## Drosophila melanogaster msk D-Importin 7/RanBP7

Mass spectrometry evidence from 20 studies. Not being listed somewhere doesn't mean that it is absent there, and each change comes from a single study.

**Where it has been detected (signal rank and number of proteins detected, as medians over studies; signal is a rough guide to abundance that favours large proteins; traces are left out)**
- S2R+ cells | no. 21 of 4200 (1 study)
- prepupa | no. 240 of 6900 (1 study)
- S2 cells (Drosophila melanogaster with Cricket paralysis virus) | no. 270 of 1400 (1 study)
- S2 cells | no. 290 of 1400 (1 study)
- larva | no. 590 of 5100 (2 studies, 320 to 860)
- embryo | no. 340 of 1600 (1 study)
- testis | no. 850 of 5700 (1 study)
- flight muscle | no. 580 of 2200 (1 study)
- midgut | no. 470 of 1400 (3 studies, 280 to 700)
- whole body | no. 1100 of 4900 (2 studies, 470 to 1700)
- head | no. 1200 of 5300 (3 studies, 1100 to 1700)
- female reproductive tract | no. 840 of 1700 (1 study)
- male accessory gland | no. 830 of 1600 (1 study)

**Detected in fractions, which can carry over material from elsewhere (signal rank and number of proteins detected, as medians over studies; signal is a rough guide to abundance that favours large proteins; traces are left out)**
- S2 cells, lipid droplets | no. 240 of 4100 (1 study)
- L2-4 cells, cytoplasm | no. 220 of 3300 (1 study)
- L2-4 cells, membranes | no. 280 of 3900 (1 study)
- L2-4 cells, final pellet | no. 290 of 3300 (1 study)
- L2-4 cells, soluble nuclear extract | no. 320 of 3800 (1 study)
- L2-4 cells, chromatin | no. 450 of 3400 (1 study)

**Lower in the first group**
- POLγ exonuclease-deficient mtDNA mutator vs tamas wild-type control — fat body of third instar Drosophila melanogaster larvae — 1.6-fold (n=4)

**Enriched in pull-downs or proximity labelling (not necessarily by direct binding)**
- Golgi Mgat2-TurboID vs lacZ without TurboID — NeutrAvidin pull-downs of biotinylated proteins from fat body of Drosophila melanogaster larvae 6 h after wing imaginal disc ablation — 2.2-fold (n=3)
- cytosolic V5-TurboID vs lacZ without TurboID — NeutrAvidin pull-downs of biotinylated proteins from fat body of Drosophila melanogaster larvae 6 h after wing imaginal disc ablation — 15-fold (n=3)
- cytosolic V5-TurboID vs lacZ without TurboID — NeutrAvidin pull-downs of biotinylated proteins from fat body of Drosophila melanogaster larvae 0 h after wing imaginal disc ablation — 17-fold (n=3)
- Golgi Mgat2-TurboID vs lacZ without TurboID — NeutrAvidin pull-downs of biotinylated proteins from fat body of non-ablated Drosophila melanogaster larvae, sampled at the 0 h time point — 10-fold (n=3); this study has 2 more such comparisons
- UV crosslinked vs non-crosslinked — oligo-dT polyA+ RNA pull-downs from Drosophila S2 cells — 22-fold (n=3)
- formaldehyde crosslinked vs non-crosslinked — oligo-dT polyA+ RNA pull-downs from Drosophila S2 cells — 9.6-fold (n=3)
- Cmb:GFP with GFP nanobody-TurboID vs flies without Cmb:GFP — streptavidin pull-downs from testes lysates of Drosophila expressing GFP nanobody-TurboID — 5.1-fold (n=3)